# Arabidopsis thaliana TRS120 (Trafficking protein particle complex II-specific subunit 120 homolog) [Q9FY61]

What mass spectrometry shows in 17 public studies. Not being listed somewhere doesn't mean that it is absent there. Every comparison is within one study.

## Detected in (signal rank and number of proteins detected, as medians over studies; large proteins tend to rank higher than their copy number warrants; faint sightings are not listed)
- root	rank 2100 of 6600 (5 studies, 1000 to 2900)
- leaf epidermis	rank 1600 of 3700 (1 study)
- seedling	rank 2300 of 5800 (5 studies, 1600 to 3700)
- seed	rank 2900 of 7800 (1 study)
- cell suspension culture	rank 2800 of 4800 (1 study)
- whole plant	rank 3200 of 6500 (3 studies, 2600 to 5700)

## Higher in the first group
- seeds of Arabidopsis thaliana accession Cvi-0; imbibed (48 h) vs after-ripened seeds, monosomal fraction: 3× (n=3)
- Arabidopsis thaliana plants; carbon starvation vs control with carbon, in atg5 knockout: 1.7× (n=4)
- Arabidopsis thaliana plants; nitrogen starvation vs control with nitrogen, in atg5 knockout: 1.9× (n=4)

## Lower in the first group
- seeds of Arabidopsis thaliana accession Cvi-0 vs seeds of Arabidopsis thaliana accession Col-0; Cvi-0 vs Col-0, imbibed seeds, monosomal fraction: 2.4× (n=3)
- seeds of Arabidopsis thaliana accession Cvi-0 vs seeds of Arabidopsis thaliana accession Col-0; Cvi-0 vs Col-0, imbibed seeds, polysomal fraction: 2.6× (n=3)